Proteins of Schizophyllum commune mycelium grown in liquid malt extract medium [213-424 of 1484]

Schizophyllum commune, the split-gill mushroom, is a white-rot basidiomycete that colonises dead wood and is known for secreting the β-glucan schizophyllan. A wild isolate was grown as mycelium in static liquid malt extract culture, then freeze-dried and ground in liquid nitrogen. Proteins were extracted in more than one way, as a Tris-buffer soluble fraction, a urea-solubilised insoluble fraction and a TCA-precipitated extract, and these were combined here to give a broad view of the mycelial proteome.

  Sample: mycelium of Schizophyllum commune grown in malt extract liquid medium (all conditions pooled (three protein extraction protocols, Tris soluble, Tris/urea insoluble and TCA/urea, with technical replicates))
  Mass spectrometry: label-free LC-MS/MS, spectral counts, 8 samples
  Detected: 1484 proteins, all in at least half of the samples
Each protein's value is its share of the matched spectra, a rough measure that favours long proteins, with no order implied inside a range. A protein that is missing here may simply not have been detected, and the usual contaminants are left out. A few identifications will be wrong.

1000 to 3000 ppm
gene	description
SCHCODRAFT_13020	Proteasome subunit alpha type
SCHCODRAFT_16337	2-methylcitrate dehydratase
SCHCODRAFT_17408	Glucanase
SCHCODRAFT_231115	Enoyl reductase (ER) domain-containing protein
SCHCODRAFT_235520	40S ribosomal protein S17
SCHCODRAFT_235778	ATP synthase subunit 5, mitochondrial
SCHCODRAFT_255047	Peptidase S28
SCHCODRAFT_255397	Dienelactone hydrolase domain-containing protein
SCHCODRAFT_255629	S-formylglutathione hydrolase
SCHCODRAFT_256026	AAA+ ATPase domain-containing protein
SCHCODRAFT_256522	RPN13_C domain-containing protein
SCHCODRAFT_259023	TATA-binding protein interacting (TIP20) domain-containing protein
SCHCODRAFT_46496	Cullin family profile domain-containing protein
SCHCODRAFT_49831	Proteasome subunit beta
SCHCODRAFT_63517	1,4-alpha-glucan-branching enzyme
SCHCODRAFT_63846	Ribosomal protein L2 C-terminal domain-containing protein
SCHCODRAFT_64320	26S proteasome regulatory subunit RPN2
SCHCODRAFT_65913	Aspartate aminotransferase
SCHCODRAFT_66245	Catalase
SCHCODRAFT_70041	Ribosomal protein L10e/L16 domain-containing protein
SCHCODRAFT_70328	Importin N-terminal domain-containing protein
SCHCODRAFT_70596	Nascent polypeptide-associated complex subunit beta
SCHCODRAFT_70775	phosphoglycerate mutase (2,3-diphosphoglycerate-independent)
SCHCODRAFT_71535	Coatomer subunit beta'
SCHCODRAFT_72959	60S ribosomal protein L13
SCHCODRAFT_72989	Septin-type G domain-containing protein
SCHCODRAFT_73874	PCI domain-containing protein
SCHCODRAFT_74239	hydroxyacylglutathione hydrolase
SCHCODRAFT_75165	Thioredoxin reductase
SCHCODRAFT_78018	Macrofage activating glycoprotein
SCHCODRAFT_79949	Proteasome subunit alpha type
SCHCODRAFT_81141	40S ribosomal protein S12
SCHCODRAFT_81440	Proteasome subunit beta
SCHCODRAFT_81979	Biotin carboxylase
SCHCODRAFT_84786	40S ribosomal protein S19
SCHCODRAFT_85321	BAR domain-containing protein
SCHCODRAFT_86244	40S ribosomal protein S9

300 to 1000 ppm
gene	description
NIP1	Eukaryotic translation initiation factor 3 subunit C
SCHCODRAFT_103729	Amidohydrolase 3 domain-containing protein
SCHCODRAFT_105659	Nascent polypeptide-associated complex subunit alpha
SCHCODRAFT_10920	Uncharacterized protein
SCHCODRAFT_10925	peptidylprolyl isomerase
SCHCODRAFT_109686	SnoaL-like domain-containing protein
SCHCODRAFT_12393	CCT-beta
SCHCODRAFT_12923	Peptide hydrolase
SCHCODRAFT_13089	UDP-glucuronate decarboxylase
SCHCODRAFT_13761	beta-galactosidase
SCHCODRAFT_13879	Glucanase
SCHCODRAFT_16378	Aldehyde dehydrogenase domain-containing protein
SCHCODRAFT_16915	Peptidyl-prolyl cis-trans isomerase
SCHCODRAFT_17150	L-fuconate dehydratase
SCHCODRAFT_17342	Glycoside hydrolase family 93 protein
SCHCODRAFT_230667	Acetyl-CoA acetyltransferase
SCHCODRAFT_232365	Proteasome subunit alpha type
SCHCODRAFT_233273	NAD(P)-binding protein
SCHCODRAFT_234584	beta-galactosidase
SCHCODRAFT_234935	NmrA-like domain-containing protein
SCHCODRAFT_236684	Glycoside hydrolase family 18 protein
SCHCODRAFT_236922	proline--tRNA ligase
SCHCODRAFT_237900	Amidohydrolase-related domain-containing protein
SCHCODRAFT_256673	Zn(2)-C6 fungal-type domain-containing protein
SCHCODRAFT_257346	Macrofage activating glycoprotein
SCHCODRAFT_257595	Class E vacuolar protein-sorting machinery protein HSE1
SCHCODRAFT_257768	FAD/NAD(P)-binding domain-containing protein
SCHCODRAFT_257792	Fumarate reductase
SCHCODRAFT_257998	Carboxylic ester hydrolase
SCHCODRAFT_258385	Glycoside hydrolase family 13 protein
SCHCODRAFT_258387	RNA polymerase II degradation factor 1
SCHCODRAFT_258542	alpha-1,2-Mannosidase
SCHCODRAFT_258637	Expressed protein
SCHCODRAFT_27681	Uncharacterized protein
SCHCODRAFT_42521	Aspartate aminotransferase
SCHCODRAFT_45525	Phosphatidylglycerol/phosphatidylinositol transfer protein
SCHCODRAFT_46465	HPt domain-containing protein
SCHCODRAFT_46713	Presequence protease, mitochondrial
SCHCODRAFT_47353	Succinate-CoA ligase subunit beta
SCHCODRAFT_47726	Flavodoxin-like domain-containing protein
SCHCODRAFT_48253	Glutathione hydrolase
SCHCODRAFT_48367	Peptidase A1 domain-containing protein
SCHCODRAFT_51554	Uncharacterized protein
SCHCODRAFT_53132	RNI-like protein
SCHCODRAFT_53457	SHSP domain-containing protein
SCHCODRAFT_53922	Proteasome subunit beta
SCHCODRAFT_54510	Glycerol-3-phosphate dehydrogenase
SCHCODRAFT_56010	ACB domain-containing protein
SCHCODRAFT_56348	Thaumatin-like protein
SCHCODRAFT_56909	SEP-domain-containing protein
SCHCODRAFT_57407	D-serine dehydratase-like domain-containing protein
SCHCODRAFT_58437	Enoyl-CoA hydratase
SCHCODRAFT_58445	Creatinase/aminopeptidase
SCHCODRAFT_59797	FAD dependent oxidoreductase domain-containing protein
SCHCODRAFT_59916	Ribosomal protein L18e/L15P domain-containing protein
SCHCODRAFT_63092	DUF1793-domain-containing protein
SCHCODRAFT_63476	AAA+ ATPase domain-containing protein
SCHCODRAFT_63624	Amidohydrolase 3 domain-containing protein
SCHCODRAFT_63894	NAD(P)-binding domain-containing protein
SCHCODRAFT_64271	Phosphoglycerate dehydrogenase
SCHCODRAFT_64380	methylmalonate-semialdehyde dehydrogenase (CoA acylating)
SCHCODRAFT_64491	40S ribosomal protein S11 N-terminal domain-containing protein
SCHCODRAFT_64565	Ribosomal protein L13A
SCHCODRAFT_64936	T-complex protein 1 subunit eta
SCHCODRAFT_65225	ATP-dependent RNA helicase eIF4A
SCHCODRAFT_65575	Enhancer of mRNA-decapping protein 4 WD40 repeat region domain-containing protein
SCHCODRAFT_65908	t-SNARE coiled-coil homology domain-containing protein
SCHCODRAFT_66012	GTP-binding nuclear protein
SCHCODRAFT_66126	Mitochondrial import receptor subunit tom40
SCHCODRAFT_66397	Pectinesterase
SCHCODRAFT_66692	Actin-related protein 2/3 complex subunit 5
SCHCODRAFT_66877	Ribosomal protein L22
SCHCODRAFT_66894	Vacuolar proton pump subunit B
SCHCODRAFT_67238	Amine oxidase
SCHCODRAFT_67367	MGS-like domain-containing protein
SCHCODRAFT_67376	coproporphyrinogen oxidase
SCHCODRAFT_67901	Peroxisomal hydratase-dehydrogenase-epimerase
SCHCODRAFT_68271	3'(2'),5'-bisphosphate nucleotidase
SCHCODRAFT_68337	TauD/TfdA-like domain-containing protein
SCHCODRAFT_68598	DUF1688-domain-containing protein
SCHCODRAFT_68753	UV excision repair protein RAD23
SCHCODRAFT_68954	ATP synthase subunit delta, mitochondrial
SCHCODRAFT_68972	Xaa-Pro aminopeptidase P
SCHCODRAFT_68987	Thiamine phosphate synthase/TenI domain-containing protein
SCHCODRAFT_69018	Fumarate reductase
SCHCODRAFT_69392	Lysine--tRNA ligase
SCHCODRAFT_69397	GMC oxidoreductase
SCHCODRAFT_69750	Carbohydrate-binding module family 12 protein
SCHCODRAFT_69835	Mitochondrial glyco protein
SCHCODRAFT_70613	PCI domain-containing protein
SCHCODRAFT_70703	Anaphase-promoting complex subunit 4 WD40 domain-containing protein
SCHCODRAFT_70772	Plectin/S10 N-terminal domain-containing protein
SCHCODRAFT_70895	Uncharacterized protein
SCHCODRAFT_70935	N-acetyltransferase domain-containing protein
SCHCODRAFT_71165	pyridoxal 5'-phosphate synthase (glutamine hydrolyzing)
SCHCODRAFT_71575	Ubiquitin-like domain-containing protein
SCHCODRAFT_71656	Ubiquitin-conjugating-protein
SCHCODRAFT_71797	Enoyl reductase (ER) domain-containing protein
SCHCODRAFT_71822	Gfd2/YDR514C-like C-terminal domain-containing protein
SCHCODRAFT_71835	Histidine biosynthesis trifunctional protein
SCHCODRAFT_72109	Peptidase S53 domain-containing protein
SCHCODRAFT_72113	Peptidase S28
SCHCODRAFT_72453	Uroporphyrinogen decarboxylase
SCHCODRAFT_72999	Importin subunit alpha
SCHCODRAFT_73134	Glucose-6-phosphate 1-epimerase
SCHCODRAFT_73165	Clp R domain-containing protein
SCHCODRAFT_73277	Eukaryotic translation initiation factor 3 subunit H
SCHCODRAFT_73538	PCI domain-containing protein
SCHCODRAFT_73980	Septin-type G domain-containing protein
SCHCODRAFT_73987	Actin-related protein 2/3 complex subunit
SCHCODRAFT_74049	6,7-dimethyl-8-ribityllumazine synthase
SCHCODRAFT_74131	fructose-bisphosphatase
SCHCODRAFT_74507	T-complex protein 1 subunit alpha
SCHCODRAFT_74518	Adenylyl cyclase-associated protein
SCHCODRAFT_74617	Succinate dehydrogenase [ubiquinone] flavoprotein subunit, mitochondrial
SCHCODRAFT_74640	40S ribosomal protein S21
SCHCODRAFT_74780	Cytolysin
SCHCODRAFT_75223	NADPH--cytochrome P450 reductase
SCHCODRAFT_75868	Flavodoxin-like domain-containing protein
SCHCODRAFT_76491	Importin N-terminal domain-containing protein
SCHCODRAFT_77152	serine--tRNA ligase
SCHCODRAFT_77294	Acetyl-coenzyme A synthetase
SCHCODRAFT_77296	GFO_IDH_MocA domain-containing protein
SCHCODRAFT_77302	60S ribosomal protein L27
SCHCODRAFT_77687	Carboxypeptidase
SCHCODRAFT_77866	Ysc84 actin-binding domain-containing protein
SCHCODRAFT_78041	Glycolipid transfer protein domain-containing protein
SCHCODRAFT_78356	KOW domain-containing protein
SCHCODRAFT_80130	Coronin
SCHCODRAFT_80323	Peptidase S53 domain-containing protein
SCHCODRAFT_80395	Glutamine--tRNA ligase
SCHCODRAFT_80418	NAP-domain-containing protein
SCHCODRAFT_80688	1,3-beta-glucanosyltransferase
SCHCODRAFT_80737	N-acetyltransferase domain-containing protein
SCHCODRAFT_80824	Thioredoxin
SCHCODRAFT_80908	chitin deacetylase
SCHCODRAFT_81014	Acetyltransferase component of pyruvate dehydrogenase complex
SCHCODRAFT_81179	Dipeptidyl peptidase 3
SCHCODRAFT_81205	T-complex protein 1 subunit delta
SCHCODRAFT_81220	Endothelin-converting enzyme 1
SCHCODRAFT_81259	Striatin N-terminal domain-containing protein
SCHCODRAFT_81279	Nudix hydrolase domain-containing protein
SCHCODRAFT_81287	CN hydrolase domain-containing protein
SCHCODRAFT_81368	Arginosuccinase
SCHCODRAFT_81397	ubiquitinyl hydrolase 1
SCHCODRAFT_81642	RRM domain-containing protein
SCHCODRAFT_81911	Peptidase M16 N-terminal domain-containing protein
SCHCODRAFT_82131	4-aminobutyrate aminotransferase
SCHCODRAFT_82317	Ketol-acid reductoisomerase, mitochondrial
SCHCODRAFT_82383	5-oxoprolinase
SCHCODRAFT_82385	Thioredoxin domain-containing protein
SCHCODRAFT_82414	valine--tRNA ligase
SCHCODRAFT_82666	Probable electron transfer flavoprotein subunit alpha
SCHCODRAFT_83274	FAD-binding PCMH-type domain-containing protein
SCHCODRAFT_83560	Ribosomal protein L19
SCHCODRAFT_83677	Isomerase YbhE
SCHCODRAFT_83951	Uncharacterized protein
SCHCODRAFT_83964	40S ribosomal protein S7
SCHCODRAFT_84024	Glycoside hydrolase family 92 protein
SCHCODRAFT_84062	RRM domain-containing protein
SCHCODRAFT_84435	Small GTP-binding protein
SCHCODRAFT_84454	RRM domain-containing protein
SCHCODRAFT_84655	ABC transporter domain-containing protein
SCHCODRAFT_84690	Small GTPase-binding protein
SCHCODRAFT_84719	ATP synthase subunit gamma
SCHCODRAFT_84781	Expressed protein
SCHCODRAFT_84852	UBC core domain-containing protein
SCHCODRAFT_85605	40S ribosomal protein S14
SCHCODRAFT_85712	Peroxidase
SCHCODRAFT_85782	Neutral ceramidase
SCHCODRAFT_85789	RRM domain-containing protein
SCHCODRAFT_86082	PCI domain-containing protein
SCHCODRAFT_86141	Glutathione transferase
SCHCODRAFT_86330	EF-hand domain-containing protein
TUB-1A	Tubulin alpha-1A chain